Title: fdhE (Protein FdhE homolog) in Proteus mirabilis

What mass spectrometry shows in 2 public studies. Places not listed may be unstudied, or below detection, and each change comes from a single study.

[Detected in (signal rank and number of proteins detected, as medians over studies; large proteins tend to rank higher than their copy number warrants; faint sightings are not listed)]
* cultured cells  rank 500 of 1700 (1 study)
* biofilm (Proteus mirabilis with Escherichia coli with Enterococcus faecalis)  rank 1200 of 5700 (1 study)
* biofilm (Proteus mirabilis with Escherichia coli)  rank 1300 of 5300 (1 study)
* biofilm (Proteus mirabilis with Enterococcus faecalis)  rank 1300 of 5000 (1 study)